**RBPMS, RNA binding protein, mRNA processing factor in Chlorocebus sabaeus**

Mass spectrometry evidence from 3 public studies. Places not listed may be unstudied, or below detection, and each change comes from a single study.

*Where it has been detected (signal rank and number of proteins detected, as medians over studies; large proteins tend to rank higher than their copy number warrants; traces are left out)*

• Vero E6 cells	rank 1000 of 5100 (2 studies, 860 to 1200)
• Vero E6 cells (Chlorocebus sabaeus with Severe acute respiratory syndrome coronavirus 2)	rank 1500 of 5200 (2 studies, 1400 to 1600)
• COS-7 cells	rank 2000 of 7900 (1 study)

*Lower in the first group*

• Vero E6 African green monkey kidney cells | SARS-CoV-2 infection (24 h) vs mock | 1.3x (n=3)